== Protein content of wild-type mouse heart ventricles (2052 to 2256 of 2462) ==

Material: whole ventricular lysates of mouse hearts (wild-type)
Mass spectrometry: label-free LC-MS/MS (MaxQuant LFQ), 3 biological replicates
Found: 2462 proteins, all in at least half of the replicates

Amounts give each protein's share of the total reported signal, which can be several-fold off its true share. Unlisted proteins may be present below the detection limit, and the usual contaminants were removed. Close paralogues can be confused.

rank,gene,accession,name,abundance (ppm),detected in
2052,Ruvbl2,Q9WTM5,RuvB-like 2,15,3/3
2053,Mapk8ip3,Q9ESN9,C-Jun-amino-terminal kinase-interacting protein 3,15,3/3
2054,Prorsd1,Q9D820,Prolyl-tRNA synthetase associated domain-containing protein 1,15,2/3
2055,LOC207685,P01843,Ig lambda-1 chain C region,15,2/3
2056,Ccdc51,Q3URS9,Mitochondrial potassium channel,15,3/3
2057,Pter,Q60866,N-acetyltaurine hydrolase,15,3/3
2058,Tbcb,Q9D1E6,Tubulin-folding cofactor B,15,3/3
2059,Tmx1,Q8VBT0,Thioredoxin-related transmembrane protein 1,15,2/3
2060,Ago2,Q8CJG0,Protein argonaute-2,15,3/3
2061,Bin2,D3Z6Q9,Bridging integrator 2,14,2/3
2062,Atp6v1e1,P50518,V-type proton ATPase subunit E 1,14,3/3
2063,Mrpl11,Q9CQF0,Large ribosomal subunit protein uL11m,14,2/3
2064,Ppme1,Q8BVQ5,Protein phosphatase methylesterase 1,14,3/3
2065,Stk38l,Q7TSE6,Serine/threonine-protein kinase 38-like,14,2/3
2066,Eftud2,O08810,116 kDa U5 small nuclear ribonucleoprotein component,14,2/3
2067,Srp54,P14576,Signal recognition particle subunit SRP54,14,3/3
2068,Itsn1,Q9Z0R4,Intersectin-1,14,2/3
2069,Cacna1c,C7TQ62,Voltage-dependent L-type calcium channel subunit alpha-1C,14,3/3
2070,Top2b,Q64511,DNA topoisomerase 2-beta,14,2/3
2071,Ctps1,P70698,CTP synthase 1,14,2/3
2072,Sh3kbp1,Q8R550,SH3 domain-containing kinase-binding protein 1,14,3/3
2073,Acss2,Q9QXG4,"Acetyl-coenzyme A synthetase, cytoplasmic",14,3/3
2074,Trnt1,Q8K1J6,"CCA tRNA nucleotidyltransferase 1, mitochondrial",14,3/3
2075,Cobll1,Q3UMF0,Cordon-bleu protein-like 1,14,3/3
2076,Fmc1,Q9CR13,Protein FMC1 homolog,14,3/3
2077,Mrpl20,Q9CQL4,Large ribosomal subunit protein bL20m,14,3/3
2078,Gbp6,A0A0G2JDV3,Guanylate-binding protein 6,14,3/3
2079,Ppp1r12a,Q9DBR7,Protein phosphatase 1 regulatory subunit 12A,14,3/3
2080,Fastkd2,Q922E6,"FAST kinase domain-containing protein 2, mitochondrial",14,2/3
2081,Prxl2a,Q9CYH2,Peroxiredoxin-like 2A,14,3/3
2082,Galm,Q8K157,Galactose mutarotase,14,2/3
2083,Eif4e3,Q9DBB5,Eukaryotic translation initiation factor 4E type 3,14,3/3
2084,Nmt1,O70310,Glycylpeptide N-tetradecanoyltransferase 1,14,3/3
2085,Pnpo,Q91XF0,Pyridoxine-5'-phosphate oxidase,14,3/3
2086,Vps26b,Q8C0E2,Vacuolar protein sorting-associated protein 26B,14,3/3
2087,Abat,P61922,"4-aminobutyrate aminotransferase, mitochondrial",14,3/3
2088,Oxa1l,Q8BGA9,Mitochondrial inner membrane protein OXA1L,14,3/3
2089,Gtf2i,Q9ESZ8,General transcription factor II-I,14,3/3
2090,Tmt1a,Q5K4Q9,AAM-B protein,14,3/3
2091,Rnf114,Q9ET26,E3 ubiquitin-protein ligase RNF114,14,3/3
2092,Pcyt2,Q922E4,Ethanolamine-phosphate cytidylyltransferase,14,3/3
2093,Lnpk,Q7TQ95,Endoplasmic reticulum junction formation protein lunapark,14,3/3
2094,Mlf1,Q9QWV4,Myeloid leukemia factor 1,14,3/3
2095,Fsd2,Q8BZ52,Fibronectin type III and SPRY domain-containing protein 2,14,3/3
2096,Uqcc4,Q6RUT7,Ubiquinol-cytochrome c reductase complex assembly factor 4,14,2/3
2097,Rbbp4,Q60972,Histone-binding protein RBBP4,14,2/3
2098,Cul4a,Q3TCH7,Cullin-4A,14,2/3
2099,Mfap5,Q9QZJ6,Microfibrillar-associated protein 5,14,3/3
2100,Cox15,Q8BJ03,Heme A synthase COX15,14,3/3
2101,Pfdn6,Q03958,Prefoldin subunit 6,14,2/3
2102,Mri1,Q9CQT1,Methylthioribose-1-phosphate isomerase,14,3/3
2103,Tcerg1,Q8CGF7,Transcription elongation regulator 1,14,2/3
2104,Ssb,P32067,Lupus La protein homolog,13,2/3
2105,Parl,Q5XJY4,"Presenilin-associated rhomboid-like protein, mitochondrial",13,3/3
2106,Fhod3,Q76LL6,FH1/FH2 domain-containing protein 3,13,3/3
2107,Efr3a,Q8BG67,Protein EFR3 homolog A,13,3/3
2108,Vta1,Q9CR26,Vacuolar protein sorting-associated protein VTA1 homolog,13,2/3
2109,Arfip1,G5E8V9,Arfaptin-1,13,2/3
2110,Plpp3,Q99JY8,Phospholipid phosphatase 3,13,2/3
2111,Ampd3,O08739,AMP deaminase 3,13,3/3
2112,Postn,Q62009,Periostin,13,3/3
2113,Irgm1,Q60766,Immunity-related GTPase family M protein 1,13,2/3
2114,Anks1a,P59672,Ankyrin repeat and SAM domain-containing protein 1A,13,3/3
2115,Ddx17,Q501J6,Probable ATP-dependent RNA helicase DDX17,13,3/3
2116,Csde1,Q91W50,Cold shock domain-containing protein E1,13,3/3
2117,Gypc,Q78HU7,Glycophorin-C,13,2/3
2118,Chp1,P61022,Calcineurin B homologous protein 1,13,3/3
2119,Dars2,Q8BIP0,"Aspartate--tRNA ligase, mitochondrial",13,2/3
2120,Trip10,Q8CJ53,Cdc42-interacting protein 4,13,3/3
2121,Mesd,Q9ERE7,LRP chaperone MESD,13,3/3
2122,Sbds,P70122,Ribosome maturation protein SBDS,13,3/3
2123,Mcu,Q3UMR5,"Calcium uniporter protein, mitochondrial",13,2/3
2124,Dctn4,Q8CBY8,Dynactin subunit 4,13,3/3
2125,Ap3m1,Q9JKC8,AP-3 complex subunit mu-1,13,2/3
2126,Rab11fip5,Q8R361,Rab11 family-interacting protein 5,13,3/3
2127,Arfgef2,A2A5R2,Brefeldin A-inhibited guanine nucleotide-exchange protein 2,13,2/3
2128,Palm,Q9Z0P4,Paralemmin-1,13,3/3
2129,RtcA,Q9D7H3,RNA 3'-terminal phosphate cyclase,13,3/3
2130,Nomo1,Q6GQT9,BOS complex subunit NOMO1,13,3/3
2131,Sf3b1,Q99NB9,Splicing factor 3B subunit 1,13,2/3
2132,Serpinb9,O08797,Leukocyte elastase inhibitor,13,3/3
2133,Macroh2a2,Q8CCK0,Core histone macro-H2A.2,13,2/3
2134,Pklr,P53657,Pyruvate kinase PKLR,13,2/3
2135,Dnajb6,O54946,DnaJ homolog subfamily B member 6,13,3/3
2136,Fkbp2,P45878,Peptidyl-prolyl cis-trans isomerase FKBP2,13,2/3
2137,Q7TS98,Q7TS98,Anti-colorectal carcinoma light chain,13,2/3
2138,Uchl5,Q9WUP7,Ubiquitin carboxyl-terminal hydrolase isozyme L5,13,3/3
2139,Gpld1,O70362,Phosphatidylinositol-glycan-specific phospholipase D,12,3/3
2140,Grcc10,O35127,Protein C10,12,3/3
2141,Ahcyl1/Ahcyl2,Q80SW1,S-adenosylhomocysteine hydrolase-like protein 1,12,3/3
2142,Pelo,Q80X73,Protein pelota homolog,12,2/3
2143,Sec24c,A0A286YDI8,"SEC24 homolog C, COPII coat complex component",12,3/3
2144,Snx1,Q9WV80,Sorting nexin-1,12,3/3
2145,Strn3,Q9ERG2,Striatin-3,12,3/3
2146,Uqcc3,Q8K2T4,Ubiquinol-cytochrome-c reductase complex assembly factor 3,12,3/3
2147,Septin9,Q80UG5,Septin-9,12,3/3
2148,Erap1,Q9EQH2,Endoplasmic reticulum aminopeptidase 1,12,2/3
2149,Erp29,P57759,Endoplasmic reticulum resident protein 29,12,3/3
2150,Pdap1,Q3UHX2,28 kDa heat- and acid-stable phosphoprotein,12,3/3
2151,Add3,Q9QYB5,Gamma-adducin,12,2/3
2152,Ubl4a,P21126,Ubiquitin-like protein 4A,12,3/3
2153,Pxmp2,P42925,Peroxisomal membrane protein 2,12,2/3
2154,Sf3b3,Q921M3,Splicing factor 3B subunit 3,12,2/3
2155,Cpq,Q9WVJ3,Carboxypeptidase Q,12,2/3
2156,Prpsap2,Q8R574,Phosphoribosyl pyrophosphate synthase-associated protein 2,12,2/3
2157,Fn3krp,Q8K274,Ketosamine-3-kinase,12,2/3
2158,Mrps9,Q9D7N3,Small ribosomal subunit protein uS9m,12,3/3
2159,Ube2b,P63147,Ubiquitin-conjugating enzyme E2 B,12,2/3
2160,Set,Q9EQU5,Protein SET,12,3/3
2161,Pam,P97467,Peptidyl-glycine alpha-amidating monooxygenase,12,3/3
2162,Mrpl55,Q9CZ83,Large ribosomal subunit protein mL55,12,2/3
2163,Emilin1,Q99K41,EMILIN-1,12,3/3
2164,Lin7c,O88952,Protein lin-7 homolog C,12,3/3
2165,Gaa,P70699,Lysosomal alpha-glucosidase,12,3/3
2166,Trim55,G3X8Y1,Tripartite motif-containing 55,12,3/3
2167,Oga,Q9EQQ9,Protein O-GlcNAcase,12,3/3
2168,Igbp1,Q61249,Immunoglobulin-binding protein 1,12,3/3
2169,Atp6v0d1,P51863,V-type proton ATPase subunit d 1,12,2/3
2170,Ap1g1,P22892,AP-1 complex subunit gamma-1,12,3/3
2171,Stk39,Q9Z1W9,STE20/SPS1-related proline-alanine-rich protein kinase,12,3/3
2172,Pals2,Q9JLB0,Protein PALS2,12,3/3
2173,Ap3d1,O54774,AP-3 complex subunit delta-1,12,3/3
2174,Prmt5,Q8CIG8,Protein arginine N-methyltransferase 5,12,3/3
2175,Ddx19a,Q61655,ATP-dependent RNA helicase DDX19A,12,3/3
2176,Chmp2a,Q9DB34,Charged multivesicular body protein 2a,12,3/3
2177,Smim8,Q9CQQ0,Small integral membrane protein 8,12,3/3
2178,Raph1,F2Z4B7,Ras association (RalGDS/AF-6) and pleckstrin homology domains 1,12,3/3
2179,Cds2,Q99L43,Phosphatidate cytidylyltransferase 2,12,3/3
2180,Ube3a,O08759,Ubiquitin-protein ligase E3A,11,3/3
2181,Klc1,Q5UE59,Kinesin light chain 1,11,3/3
2182,Stat1,P42225,Signal transducer and activator of transcription 1,11,3/3
2183,Fubp1,Q91WJ8,Far upstream element-binding protein 1,11,3/3
2184,Trim28,Q62318,Transcription intermediary factor 1-beta,11,3/3
2185,Dhx15,O35286,ATP-dependent RNA helicase DHX15,11,2/3
2186,Tmx4,Q8C0L0,Thioredoxin-related transmembrane protein 4,11,2/3
2187,Ybx3,Q9JKB3,Y-box-binding protein 3,11,3/3
2188,Pgm3,Q9CYR6,Phosphoacetylglucosamine mutase,11,3/3
2189,Carm1,Q9WVG6,Histone-arginine methyltransferase CARM1,11,2/3
2190,Lypla2,Q9WTL7,Acyl-protein thioesterase 2,11,2/3
2191,Chd4/Chd5,Q6PDQ2,Chromodomain-helicase-DNA-binding protein 4,11,3/3
2192,Myg1,Q9JK81,MYG1 exonuclease,11,3/3
2193,Mbnl1,Q9JKP5,Muscleblind-like protein 1,11,3/3
2194,Uba7,Q9ET02,Ube1l,11,3/3
2195,Cdh5,P55284,Cadherin-5,11,3/3
2196,Mrpl28,Q9D1B9,Large ribosomal subunit protein bL28m,11,3/3
2197,Denr,Q9CQJ6,Density-regulated protein,11,3/3
2198,Dync1li2,Q6PDL0,Cytoplasmic dynein 1 light intermediate chain 2,11,2/3
2199,Pxn,Q8VI36,Paxillin,11,2/3
2200,Scamp3,O35609,Secretory carrier-associated membrane protein 3,11,2/3
2201,Cnpy2,Q9QXT0,Protein canopy homolog 2,11,2/3
2202,Coa7,Q921H9,Cytochrome c oxidase assembly factor 7,11,2/3
2203,Eps15l1,Q60902,Epidermal growth factor receptor substrate 15-like 1,11,3/3
2204,Rftn1,Q6A0D4,Raftlin,11,3/3
2205,Eif4a3,Q91VC3,Eukaryotic initiation factor 4A-III,11,3/3
2206,Wfs1,P56695,Wolframin,11,3/3
2207,V-AKT,P31748,AKT kinase-transforming protein,11,3/3
2208,Manf,Q9CXI5,Mesencephalic astrocyte-derived neurotrophic factor,11,2/3
2209,Rbm39,Q8VH51,RNA-binding protein 39,11,3/3
2210,Sync,Q9EPM5,Syncoilin,11,3/3
2211,Coasy,Q9DBL7,Bifunctional coenzyme A synthase,11,3/3
2212,Cisd2,Q9CQB5,CDGSH iron-sulfur domain-containing protein 2,11,3/3
2213,Sec13,Q9D1M0,Protein SEC13 homolog,11,3/3
2214,Abhd12,Q99LR1,Lysophosphatidylserine lipase ABHD12,11,2/3
2215,Erlin2,Q8BFZ9,Erlin-2,11,2/3
2216,Sirt2,Q8VDQ8,NAD-dependent protein deacetylase sirtuin-2,11,3/3
2217,Clptm1,Q8VBZ3,Putative lipid scramblase CLPTM1,11,3/3
2218,Hpcal1/Hpca,P62748,Hippocalcin-like protein 1,11,2/3
2219,Acbd3,Q8BMP6,Golgi resident protein GCP60,11,3/3
2220,Agfg1,Q8K2K6,Arf-GAP domain and FG repeat-containing protein 1,11,3/3
2221,Gpcpd1,Q8C0L9,Glycerophosphocholine phosphodiesterase GPCPD1,11,3/3
2222,Snx6,Q6P8X1,Sorting nexin-6,11,3/3
2223,Mrpl22,Q8BU88,Large ribosomal subunit protein uL22m,11,3/3
2224,Pfkfb2,P70265,"6-phosphofructo-2-kinase/fructose-2,6-bisphosphatase 2",10,2/3
2225,Obsl1,D3YYU8,Obscurin-like protein 1,10,3/3
2226,Azgp1,Q64726,Zinc-alpha-2-glycoprotein,10,2/3
2227,Lias,Q99M04,"Lipoyl synthase, mitochondrial",10,2/3
2228,Itga1,Q3V3R4,Integrin alpha-1,10,3/3
2229,Adam10,O35598,Disintegrin and metalloproteinase domain-containing protein 10,10,2/3
2230,Hook3,Q8BUK6,Protein Hook homolog 3,10,3/3
2231,Asah1,Q9WV54,Acid ceramidase,10,3/3
2232,Vps13c,Q8BX70,Intermembrane lipid transfer protein VPS13C,10,3/3
2233,Prkca,P20444,Protein kinase C alpha type,10,2/3
2234,Uba5,Q8VE47,Ubiquitin-like modifier-activating enzyme 5,10,2/3
2235,Mtdh,Q80WJ7,Protein LYRIC,10,3/3
2236,Celf1,P28659,CUGBP Elav-like family member 1,10,2/3
2237,Tnpo3,Q6P2B1,Transportin-3,10,3/3
2238,Mrpl19,Q9D338,Large ribosomal subunit protein bL19m,10,3/3
2239,Drg1,P32233,Developmentally-regulated GTP-binding protein 1,10,3/3
2240,Hectd1,Q69ZR2,E3 ubiquitin-protein ligase HECTD1,10,3/3
2241,Gclc,P97494,Glutamate--cysteine ligase catalytic subunit,10,2/3
2242,Mrps11,Q9DCA2,Small ribosomal subunit protein uS11m,10,2/3
2243,Lpgat1,Q91YX5,Acyl-CoA:lysophosphatidylglycerol acyltransferase 1,10,2/3
2244,Lgmn,O89017,Legumain,9.9,3/3
2245,Abhd10,Q6PE15,"Palmitoyl-protein thioesterase ABHD10, mitochondrial",9.8,2/3
2246,Myl12a,Q6ZWQ9,"Myosin, light chain 12A, regulatory, non-sarcomeric",9.8,3/3
2247,Rheb,Q921J2,GTP-binding protein Rheb,9.8,2/3
2248,Faf1,P54731,FAS-associated factor 1,9.8,3/3
2249,Pycr3,Q9DCC4,Pyrroline-5-carboxylate reductase 3,9.8,2/3
2250,Pts,Q9R1Z7,6-pyruvoyl tetrahydrobiopterin synthase,9.8,2/3
2251,Nop58,Q6DFW4,Nucleolar protein 58,9.8,3/3
2252,Arl1,P61211,ADP-ribosylation factor-like protein 1,9.7,2/3
2253,Atl2,Q6PA06,Atlastin-2,9.7,2/3
2254,Abcb6,Q9DC29,ATP-binding cassette sub-family B member 6,9.7,2/3
2255,Nucks1,Q80XU3,Nuclear ubiquitous casein and cyclin-dependent kinase substrate 1,9.6,3/3
2256,Rbp7,Q9EPC5,Retinoid-binding protein 7,9.6,2/3